Protein abundance in human HepG2 liver cancer cells [1-357 of 8227]

HepG2 is a widely used human liver tumour line, now usually classed as hepatoblastoma, that retains many hepatocyte functions. Untreated cells grown in RPMI medium were lysed whole and profiled by label-free data-independent mass spectrometry, with protein amounts estimated by iBAQ.

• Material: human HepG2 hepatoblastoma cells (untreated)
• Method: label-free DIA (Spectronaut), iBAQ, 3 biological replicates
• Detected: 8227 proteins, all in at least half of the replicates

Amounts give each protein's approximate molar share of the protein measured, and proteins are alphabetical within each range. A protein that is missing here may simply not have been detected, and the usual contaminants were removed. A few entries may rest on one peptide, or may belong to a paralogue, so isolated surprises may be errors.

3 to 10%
gene_name	accession	protein
ACTB	P60709	Actin, cytoplasmic 1
H3C15	Q71DI3	Histone H3.2
H4C1	P62805	Histone H4

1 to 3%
gene	accession	protein
EEF1A1	P68104	Elongation factor 1-alpha 1
H1-4	P10412	Histone H1.4
HSP90AB1	P08238	Heat shock protein HSP 90-beta
KRT8	P05787	Keratin, type II cytoskeletal 8
TUBB4B	P68371	Tubulin beta-4B chain

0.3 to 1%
gene	accession	protein_name
ATP5F1B	P06576	ATP synthase F(1) complex subunit beta, mitochondrial
DHRS2	Q13268	Dehydrogenase/reductase SDR family member 2, mitochondrial
ENO1	P06733	Alpha-enolase
GAPDH	P04406	Glyceraldehyde-3-phosphate dehydrogenase
HNRNPA1	P09651	Heterogeneous nuclear ribonucleoprotein A1
HSPA5	P11021	Endoplasmic reticulum chaperone BiP
HSPA8	P11142	Heat shock cognate 71 kDa protein
HSPD1	P10809	60 kDa heat shock protein, mitochondrial
HSPE1	P61604	10 kDa heat shock protein, mitochondrial
KRT18	P05783	Keratin, type I cytoskeletal 18
LDHA	P00338	L-lactate dehydrogenase A chain
MIF	P14174	Macrophage migration inhibitory factor
NCL	P19338	Nucleolin
NME2	P22392	Nucleoside diphosphate kinase B
NPM1	P06748	Nucleophosmin
PDIA3	P30101	Protein disulfide-isomerase A3
PEBP1	P30086	Phosphatidylethanolamine-binding protein 1
PFN1	P07737	Profilin-1
PPIA	P62937	Peptidyl-prolyl cis-trans isomerase A
PPIB	P23284	Peptidyl-prolyl cis-trans isomerase B
PRDX1	Q06830	Peroxiredoxin-1
RPL13	P26373	Large ribosomal subunit protein eL13
RPL27	P61353	Large ribosomal subunit protein eL27
RPL36	Q9Y3U8	Large ribosomal subunit protein eL36
RPS14	P62263	Small ribosomal subunit protein uS11
RPS18	P62269	Small ribosomal subunit protein uS13
RPS25	P62851	Small ribosomal subunit protein eS25
RPS28	P62857	Small ribosomal subunit protein eS28
TUBA1B	P68363	Tubulin alpha-1B chain

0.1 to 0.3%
gene_name	accession	protein
ACTA2	P62736	Actin, aortic smooth muscle
ACTN1	P12814	Alpha-actinin-1
AHCY	P23526	Adenosylhomocysteinase
AKR1C1	Q04828	Aldo-keto reductase family 1 member C1
ALDH1A1	P00352	Aldehyde dehydrogenase 1A1
ALDOA	P04075	Fructose-bisphosphate aldolase A
ANXA4	P09525	Annexin A4
ANXA5	P08758	Annexin A5
ARHGDIA	P52565	Rho GDP-dissociation inhibitor 1
ATP5F1A	P25705	ATP synthase F(1) complex subunit alpha, mitochondrial
CCT3	P49368	T-complex protein 1 subunit gamma
CFL1	P23528	Cofilin-1
CLIC1	O00299	Chloride intracellular channel protein 1
CYCS	P99999	Cytochrome c
DDX39B	Q13838	Spliceosome RNA helicase DDX39B
EEF1B2	P24534	Elongation factor 1-beta
EEF1G	P26641	Elongation factor 1-gamma
EEF2	P13639	Elongation factor 2
EIF4A1	P60842	Eukaryotic initiation factor 4A-I
EIF5A	P63241	Eukaryotic translation initiation factor 5A-1
ENO2	P09104	Gamma-enolase
ETFB	P38117	Electron transfer flavoprotein subunit beta
FAU	P62861	Ubiquitin-like FUBI-ribosomal protein eS30 fusion protein
FKBP1A	P62942	Peptidyl-prolyl cis-trans isomerase FKBP1A
GLUD1	P00367	Glutamate dehydrogenase 1, mitochondrial
GSTO1	P78417	Glutathione S-transferase omega-1
H1-0	P07305	Histone H1.0
H1-5	P16401	Histone H1.5
HMGB1	P09429	High mobility group protein B1
HNRNPA2B1	P22626	Heterogeneous nuclear ribonucleoproteins A2/B1
HNRNPA3	P51991	Heterogeneous nuclear ribonucleoprotein A3
HNRNPC	P07910	Heterogeneous nuclear ribonucleoproteins C1/C2
HNRNPD	Q14103	Heterogeneous nuclear ribonucleoprotein D0
HNRNPH1	P31943	Heterogeneous nuclear ribonucleoprotein H
HNRNPK	P61978	Heterogeneous nuclear ribonucleoprotein K
HNRNPU	Q00839	Heterogeneous nuclear ribonucleoprotein U
HSP90AA1	P07900	Heat shock protein HSP 90-alpha
HSP90B1	P14625	Endoplasmin
HSPA2	P54652	Heat shock-related 70 kDa protein 2
HSPA9	P38646	Stress-70 protein, mitochondrial
IDH1	O75874	Isocitrate dehydrogenase [NADP] cytoplasmic
KRT19	P08727	Keratin, type I cytoskeletal 19
LMNA	P02545	Prelamin-A/C
LRRC59	Q96AG4	Leucine-rich repeat-containing protein 59
MDH1	P40925	Malate dehydrogenase, cytoplasmic
MDH2	P40926	Malate dehydrogenase, mitochondrial
NQO1	P15559	NAD(P)H dehydrogenase [quinone] 1
P4HB	P07237	Protein disulfide-isomerase
PARK7	Q99497	Parkinson disease protein 7
PDIA4	P13667	Protein disulfide-isomerase A4
PDIA6	Q15084	Protein disulfide-isomerase A6
PGAM1	P18669	Phosphoglycerate mutase 1
PGK1	P00558	Phosphoglycerate kinase 1
PHB1	P35232	Prohibitin 1
PHB2	Q99623	Prohibitin-2
PKM	P14618	Pyruvate kinase PKM
PRDX2	P32119	Peroxiredoxin-2
PRDX3	P30048	Thioredoxin-dependent peroxide reductase, mitochondrial
PRDX6	P30041	Peroxiredoxin-6
PSME1	Q06323	Proteasome activator complex subunit 1
PTMA	P06454	Prothymosin alpha
RACK1	P63244	Small ribosomal subunit protein RACK1
RAN	P62826	GTP-binding nuclear protein Ran
RPL10	P27635	Large ribosomal subunit protein uL16
RPL10A	P62906	Large ribosomal subunit protein uL1
RPL11	P62913	Large ribosomal subunit protein uL5
RPL12	P30050	Large ribosomal subunit protein uL11
RPL13A	P40429	Large ribosomal subunit protein uL13
RPL14	P50914	Large ribosomal subunit protein eL14
RPL15	P61313	Large ribosomal subunit protein eL15
RPL17	P18621	Large ribosomal subunit protein uL22
RPL18	Q07020	Large ribosomal subunit protein eL18
RPL21	P46778	Large ribosomal subunit protein eL21
RPL22	P35268	Large ribosomal subunit protein eL22
RPL23	P62829	Large ribosomal subunit protein uL14
RPL23A	P62750	Large ribosomal subunit protein uL23
RPL24	P83731	Large ribosomal subunit protein eL24
RPL26	P61254	Large ribosomal subunit protein uL24
RPL27A	P46776	Large ribosomal subunit protein uL15
RPL29	P47914	Large ribosomal subunit protein eL29
RPL30	P62888	Large ribosomal subunit protein eL30
RPL31	P62899	Large ribosomal subunit protein eL31
RPL34	P49207	Large ribosomal subunit protein eL34
RPL35	P42766	Large ribosomal subunit protein uL29
RPL35A	P18077	Large ribosomal subunit protein eL33
RPL38	P63173	Large ribosomal subunit protein eL38
RPL4	P36578	Large ribosomal subunit protein uL4
RPL5	P46777	Large ribosomal subunit protein uL18
RPL6	Q02878	Large ribosomal subunit protein eL6
RPL7	P18124	Large ribosomal subunit protein uL30
RPL7A	P62424	Large ribosomal subunit protein eL8
RPL8	P62917	Large ribosomal subunit protein uL2
RPLP0	P05388	Large ribosomal subunit protein uL10
RPLP2	P05387	Large ribosomal subunit protein P2
RPS10	P46783	Small ribosomal subunit protein eS10
RPS11	P62280	Small ribosomal subunit protein uS17
RPS13	P62277	Small ribosomal subunit protein uS15
RPS15A	P62244	Small ribosomal subunit protein uS8
RPS16	P62249	Small ribosomal subunit protein uS9
RPS17	P08708	Small ribosomal subunit protein eS17
RPS19	P39019	Small ribosomal subunit protein eS19
RPS20	P60866	Small ribosomal subunit protein uS10
RPS21	P63220	Small ribosomal subunit protein eS21
RPS24	P62847	Small ribosomal subunit protein eS24
RPS27L	Q71UM5	Ribosomal protein eS27-like
RPS3	P23396	Small ribosomal subunit protein uS3
RPS3A	P61247	Small ribosomal subunit protein eS1
RPS4X	P62701	Small ribosomal subunit protein eS4, X isoform
RPS6	P62753	Small ribosomal subunit protein eS6
RPS7	P62081	Small ribosomal subunit protein eS7
RPS8	P62241	Small ribosomal subunit protein eS8
RPS9	P46781	Small ribosomal subunit protein uS4
RPSA	P08865	Small ribosomal subunit protein uS2
SLC25A5	P05141	ADP/ATP translocase 2
SNRPD2	P62316	Small nuclear ribonucleoprotein Sm D2
SNRPD3	P62318	Small nuclear ribonucleoprotein Sm D3
SNRPE	P62304	Small nuclear ribonucleoprotein E
SRSF1	Q07955	Serine/arginine-rich splicing factor 1
SRSF3	P84103	Serine/arginine-rich splicing factor 3
SUB1	P53999	Activated RNA polymerase II transcriptional coactivator p15
TKT	P29401	Transketolase
TPI1	P60174	Triosephosphate isomerase
TUBB	P07437	Tubulin beta chain
TUBB2A	Q13885	Tubulin beta-2A chain
TUFM	P49411	Elongation factor Tu, mitochondrial
TXN	P10599	Thioredoxin
UGDH	O60701	UDP-glucose 6-dehydrogenase
VCP	P55072	Transitional endoplasmic reticulum ATPase
VDAC1	P21796	Non-selective voltage-gated ion channel VDAC1
XRCC6	P12956	X-ray repair cross-complementing protein 6
YWHAB	P31946	14-3-3 protein beta/alpha
YWHAE	P62258	14-3-3 protein epsilon

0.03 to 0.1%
gene_name	accession	protein
ACAT1	P24752	Acetyl-CoA acetyltransferase, mitochondrial
ACAT2	Q9BWD1	Acetyl-CoA acetyltransferase, cytosolic
ACP1	P24666	Low molecular weight phosphotyrosine protein phosphatase
ACTBL2	Q562R1	Beta-actin-like protein 2
ACTG1	P63261	Actin, cytoplasmic 2
ACTN4	O43707	Alpha-actinin-4
ADH5	P11766	Alcohol dehydrogenase class-3
AK2	P54819	Adenylate kinase 2, mitochondrial
AK3	Q9UIJ7	GTP:AMP phosphotransferase AK3, mitochondrial
AK4	P27144	Adenylate kinase 4, mitochondrial
ALDH1B1	P30837	Aldehyde dehydrogenase X, mitochondrial
ALDH2	P05091	Aldehyde dehydrogenase, mitochondrial
ALYREF	Q86V81	THO complex subunit 4
ANP32A	P39687	Acidic leucine-rich nuclear phosphoprotein 32 family member A
ANP32B	Q92688	Acidic leucine-rich nuclear phosphoprotein 32 family member B
APEX1	P27695	DNA repair nuclease/redox regulator APEX1
APRT	P07741	Adenine phosphoribosyltransferase
ARF3	P61204	ADP-ribosylation factor 3
ARPC4	P59998	Actin-related protein 2/3 complex subunit 4
ATIC	P31939	Bifunctional purine biosynthesis protein ATIC
ATP5F1C	P36542	ATP synthase F(1) complex subunit gamma, mitochondrial
ATP5ME	P56385	ATP synthase F(0) complex subunit e, mitochondrial
ATP5MF	P56134	ATP synthase F(0) complex subunit f, mitochondrial
ATP5MG	O75964	ATP synthase F(0) complex subunit g, mitochondrial
ATP5PO	P48047	ATP synthase peripheral stalk subunit OSCP, mitochondrial
BOLA2	Q9H3K6	BolA-like protein 2
C1QBP	Q07021	Complement component 1 Q subcomponent-binding protein, mitochondrial
CALR	P27797	Calreticulin
CANX	P27824	Calnexin
CAPZA1	P52907	F-actin-capping protein subunit alpha-1
CAPZB	P47756	F-actin-capping protein subunit beta
CCT2	P78371	T-complex protein 1 subunit beta
CCT4	P50991	T-complex protein 1 subunit delta
CCT5	P48643	T-complex protein 1 subunit epsilon
CCT6A	P40227	T-complex protein 1 subunit zeta
CCT7	Q99832	T-complex protein 1 subunit eta
CCT8	P50990	T-complex protein 1 subunit theta
CLTC	Q00610	Clathrin heavy chain 1
COX4I1	P13073	Cytochrome c oxidase subunit 4 isoform 1, mitochondrial
COX5B	P10606	Cytochrome c oxidase subunit 5B, mitochondrial
COX6C	P09669	Cytochrome c oxidase subunit 6C
COX7A2	P14406	Cytochrome c oxidase subunit 7A2, mitochondrial
CRIP1	P50238	Cysteine-rich protein 1
CS	O75390	Citrate synthase, mitochondrial
CTSB	P07858	Cathepsin B
CTSD	P07339	Cathepsin D
CYB5R3	P00387	NADH-cytochrome b5 reductase 3
DDOST	P39656	Dolichyl-diphosphooligosaccharide--protein glycosyltransferase 48 kDa subunit
DDX5	P17844	Probable ATP-dependent RNA helicase DDX5
EEF1D	P29692	Elongation factor 1-delta
EIF4A3	P38919	Eukaryotic initiation factor 4A-III
EIF6	P56537	Eukaryotic translation initiation factor 6
EML4	Q9HC35	Echinoderm microtubule-associated protein-like 4
ERP29	P30040	Endoplasmic reticulum resident protein 29
ETFA	P13804	Electron transfer flavoprotein subunit alpha, mitochondrial
FABP1	P07148	Fatty acid-binding protein, liver
FABP5	Q01469	Fatty acid-binding protein 5
FASN	P49327	Fatty acid synthase
FDXR	P22570	NADPH:adrenodoxin oxidoreductase, mitochondrial
FKBP3	Q00688	Peptidyl-prolyl cis-trans isomerase FKBP3
FLNA	P21333	Filamin-A
FLNB	O75369	Filamin-B
FSCN1	Q16658	Fascin
FUS	P35637	RNA-binding protein FUS
G3BP1	Q13283	Ras GTPase-activating protein-binding protein 1
GANAB	Q14697	Neutral alpha-glucosidase AB
GDI2	P50395	Rab GDP dissociation inhibitor beta
GLO1	Q04760	Lactoylglutathione lyase
GOT1	P17174	Aspartate aminotransferase, cytoplasmic
GOT2	P00505	Aspartate aminotransferase, mitochondrial
GPI	P06744	Glucose-6-phosphate isomerase
H1-2	P16403	Histone H1.2
H2AC20	Q16777	Histone H2A type 2-C
H3-7	Q5TEC6	Histone H3-7
HADHA	P40939	Trifunctional enzyme subunit alpha, mitochondrial
HADHB	P55084	Trifunctional enzyme subunit beta, mitochondrial
HINT1	P49773	Adenosine 5'-monophosphoramidase HINT1
HMGA1	P17096	High mobility group protein HMG-I/HMG-Y
HMGB2	P26583	High mobility group protein B2
HMGB3	O15347	High mobility group protein B3
HNRNPDL	O14979	Heterogeneous nuclear ribonucleoprotein D-like
HNRNPF	P52597	Heterogeneous nuclear ribonucleoprotein F
HNRNPL	P14866	Heterogeneous nuclear ribonucleoprotein L
HNRNPM	P52272	Heterogeneous nuclear ribonucleoprotein M
HSP90B2P	Q58FF3	Putative endoplasmin-like protein
HSPA6	P17066	Heat shock 70 kDa protein 6
HSPB1	P04792	Heat shock protein beta-1
HYOU1	Q9Y4L1	Hypoxia up-regulated protein 1
IDH2	P48735	Isocitrate dehydrogenase [NADP], mitochondrial
IGF2BP1	Q9NZI8	Insulin-like growth factor 2 mRNA-binding protein 1
ILF2	Q12905	Interleukin enhancer-binding factor 2
ILF3	Q12906	Interleukin enhancer-binding factor 3
LASP1	Q14847	LIM and SH3 domain protein 1
LRPPRC	P42704	Leucine-rich PPR motif-containing protein, mitochondrial
MACROH2A1	O75367	Core histone macro-H2A.1
MAPRE1	Q15691	Microtubule-associated protein RP/EB family member 1
MT-CO2	P00403	Cytochrome c oxidase subunit 2
NEDD8	Q15843	Ubiquitin-like protein NEDD8
NME1	P15531	Nucleoside diphosphate kinase A
NONO	Q15233	Non-POU domain-containing octamer-binding protein
NUP205	Q92621	Nuclear pore complex protein Nup205
PA2G4	Q9UQ80	Proliferation-associated protein 2G4
PABPC1	P11940	Polyadenylate-binding protein 1
PAICS	P22234	Bifunctional phosphoribosylaminoimidazole carboxylase/phosphoribosylaminoimidazole succinocarboxamide synthetase
PCBP1	Q15365	Poly(rC)-binding protein 1
PCBP2	Q15366	Poly(rC)-binding protein 2
PCK2	Q16822	Phosphoenolpyruvate carboxykinase [GTP], mitochondrial
PCNA	P12004	Proliferating cell nuclear antigen
PDLIM1	O00151	PDZ and LIM domain protein 1
PGD	P52209	6-phosphogluconate dehydrogenase, decarboxylating
PHGDH	O43175	D-3-phosphoglycerate dehydrogenase
PLA2G12B	Q9BX93	Group XIIB secretory phospholipase A2-like protein
POR	P16435	NADPH--cytochrome P450 reductase
POTEI	P0CG38	POTE ankyrin domain family member I
PRDX5	P30044	Peroxiredoxin-5, mitochondrial
PSAT1	Q9Y617	Phosphoserine aminotransferase
PSMA1	P25786	Proteasome subunit alpha type-1
PSMA7	O14818	Proteasome subunit alpha type-7
PSMB2	P49721	Proteasome subunit beta type-2
PSME2	Q9UL46	Proteasome activator complex subunit 2
PTBP1	P26599	Polypyrimidine tract-binding protein 1
PTGES3	Q15185	Prostaglandin E synthase 3
RAB1B	Q9H0U4	Ras-related protein Rab-1B
RAB7A	P51149	Ras-related protein Rab-7a
RAC1	P63000	Ras-related C3 botulinum toxin substrate 1
RALY	Q9UKM9	RNA-binding protein Raly
RANBP1	P43487	Ran-specific GTPase-activating protein
RDX	P35241	Radixin
RHOA	P61586	Transforming protein RhoA
RPL18A	Q02543	Large ribosomal subunit protein eL20
RPL19	P84098	Large ribosomal subunit protein eL19
RPL28	P46779	Large ribosomal subunit protein eL28
RPL3	P39023	Large ribosomal subunit protein uL3
RPL32	P62910	Large ribosomal subunit protein eL32
RPL36AL	Q969Q0	Ribosomal protein eL42-like
RPL9	P32969	Large ribosomal subunit protein uL6
RPLP1	P05386	Large ribosomal subunit protein P1
RPN1	P04843	Dolichyl-diphosphooligosaccharide--protein glycosyltransferase subunit 1
RPS12	P25398	Small ribosomal subunit protein eS12
RPS15	P62841	Small ribosomal subunit protein uS19
RPS2	P15880	Small ribosomal subunit protein uS5
RPS23	P62266	Small ribosomal subunit protein uS12
RPS26	P62854	Small ribosomal subunit protein eS26
RPS29	P62273	Small ribosomal subunit protein uS14
RPS5	P46782	Small ribosomal subunit protein uS7
SERPINH1	P50454	Serpin H1
SET	Q01105	Protein SET
SFPQ	P23246	Splicing factor, proline- and glutamine-rich
SHMT2	P34897	Serine hydroxymethyltransferase, mitochondrial
SLC25A3	Q00325	Solute carrier family 25 member 3
SLC2A1	P11166	Solute carrier family 2, facilitated glucose transporter member 1
SLC3A2	P08195	Amino acid transporter heavy chain SLC3A2
SLIRP	Q9GZT3	SRA stem-loop-interacting RNA-binding protein, mitochondrial
SND1	Q7KZF4	Staphylococcal nuclease domain-containing protein 1
SNRPD1	P62314	Small nuclear ribonucleoprotein Sm D1
SOD1	P00441	Superoxide dismutase [Cu-Zn]
SOD2	P04179	Superoxide dismutase [Mn], mitochondrial
SPTBN1	Q01082	Spectrin beta chain, non-erythrocytic 1
SRP14	P37108	Signal recognition particle 14 kDa protein
SRP9	P49458	Signal recognition particle 9 kDa protein
SRSF2	Q01130	Serine/arginine-rich splicing factor 2
SRSF6	Q13247	Serine/arginine-rich splicing factor 6
SRSF7	Q16629	Serine/arginine-rich splicing factor 7
SSB	P05455	Lupus La protein
SSBP1	Q04837	Single-stranded DNA-binding protein, mitochondrial
SSR4	P51571	Translocon-associated protein subunit delta
ST13	P50502	Hsc70-interacting protein
STIP1	P31948	Stress-induced-phosphoprotein 1
SULT1A1	P50225	Sulfotransferase 1A1
SUMO2	P61956	Small ubiquitin-related modifier 2
SYNCRIP	O60506	Heterogeneous nuclear ribonucleoprotein Q
TAGLN	Q01995	Transgelin
TALDO1	P37837	Transaldolase
TCP1	P17987	T-complex protein 1 subunit alpha
TMA7	Q9Y2S6	Translation machinery-associated protein 7
TPM4	P67936	Tropomyosin alpha-4 chain
TPT1	P13693	Translationally-controlled tumor protein
TUBB1	Q9H4B7	Tubulin beta-1 chain
TUBB6	Q9BUF5	Tubulin beta-6 chain
TXNDC5	Q8NBS9	Thioredoxin domain-containing protein 5
UBE2N	P61088	Ubiquitin-conjugating enzyme E2 N
UBE2V1	Q13404	Ubiquitin-conjugating enzyme E2 variant 1
VAT1	Q99536	Synaptic vesicle membrane protein VAT-1 homolog
VDAC2	P45880	Non-selective voltage-gated ion channel VDAC2
XPNPEP3	Q9NQH7	Xaa-Pro aminopeptidase 3
XRCC5	P13010	X-ray repair cross-complementing protein 5
YBX1	P67809	Y-box-binding protein 1
YWHAZ	P63104	14-3-3 protein zeta/delta

Besides histones and cytoskeletal proteins, ER chaperones (HSPA5, PDIA3, PDIA6, HSP90B1) and mitochondrial proteins (HSPD1, ATP synthase subunits, GLUD1) rank high, reflecting an active secretory pathway and mitochondrial metabolism. Secreted plasma proteins made by these cells are largely exported to the medium and so are not expected to be abundant in a cell lysate.